Title: Ig-like domain-containing protein (ENSRNOG00000064041) in Rattus norvegicus

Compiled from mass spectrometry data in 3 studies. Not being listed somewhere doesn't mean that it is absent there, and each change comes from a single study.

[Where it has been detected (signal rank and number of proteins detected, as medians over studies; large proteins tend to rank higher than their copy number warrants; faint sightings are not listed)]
* intestinal fluid — #330 of 480 (1 study)
* submandibular gland — #2500 of 4700 (1 study)

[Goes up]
* 3 h after oleic acid vs before treatment — lung tissue of rats — 4.2-fold (n=3)